## Caenorhabditis elegans CELE_T04H1.5 (G patch domain-containing protein 11) [Q22178]

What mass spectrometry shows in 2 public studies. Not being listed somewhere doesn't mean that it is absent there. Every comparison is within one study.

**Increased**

• UV-B (60 mJ/cm2, 6 h) vs mock treatment [whole L1 larvae of Caenorhabditis elegans (wild type N2)]: 2.1× (n=5)
• UV-B (60 mJ/cm2, 6 h) vs mock treatment [whole L1 larvae of Caenorhabditis elegans lin-52(n771) mutants]: 2× (n=5)

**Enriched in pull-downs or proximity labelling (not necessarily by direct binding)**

• TurboID::PRG-1 pull-down vs TurboID::PIE-1 3'UTR control [TurboID proximity-labelling pull-downs from adult Caenorhabditis elegans]: 3× (n=3)